At2g31410 – Coiled-coil domain-containing protein 86, Arabidopsis thaliana

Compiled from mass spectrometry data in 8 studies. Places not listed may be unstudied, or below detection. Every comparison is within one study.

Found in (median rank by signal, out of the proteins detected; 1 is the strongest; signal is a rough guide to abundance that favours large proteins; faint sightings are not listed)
- mature pollen; rank 780 of 3700 (1 study)
- cultured cells; rank 1400 of 2800 (1 study)
- embryo; rank 1300 of 1900 (1 study)
- whole plant; rank 3500 of 10000 (1 study)
- seedling; rank 4200 of 6100 (1 study)

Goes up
- phosphate vs phosphate-starved — Arabidopsis thaliana suspension cell cultures — 5.6-fold (n=4)
- phosphite vs phosphate-starved — Arabidopsis thaliana suspension cell cultures — 3-fold (n=4)
- phosphate vs phosphite — Arabidopsis thaliana suspension cell cultures — 1.9-fold (n=4)

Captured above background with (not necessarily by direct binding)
- SPL-GFP anti-GFP pull-down vs input — anti-GFP pull-downs from nuclear extracts of induced inflorescences of Arabidopsis thaliana pSPL:SPL-GFP pAP1:AP1-GR ap1 cal plants at 9 days after induction vs nuclear extracts of induced inflorescences of Arabidopsis thaliana pSPL:SPL-GFP pAP1:AP1-GR ap1 cal plants at 9 days after induction — 8.6-fold (n=4)
- TurboID-ROP6 pull-down vs TurboID-YFP alone, both mock-treated — streptavidin pull-downs from 7-day-old Arabidopsis thaliana seedlings expressing TurboID-Venus-ROP6 vs streptavidin pull-downs from 7-day-old Arabidopsis thaliana seedlings expressing TurboID-YFP — 4.4-fold (n=3)
- TurboID-ROP6 pull-down vs TurboID-YFP alone, both IAA-treated — streptavidin pull-downs from 7-day-old Arabidopsis thaliana seedlings expressing TurboID-Venus-ROP6 vs streptavidin pull-downs from 7-day-old Arabidopsis thaliana seedlings expressing TurboID-YFP — 4-fold (n=3)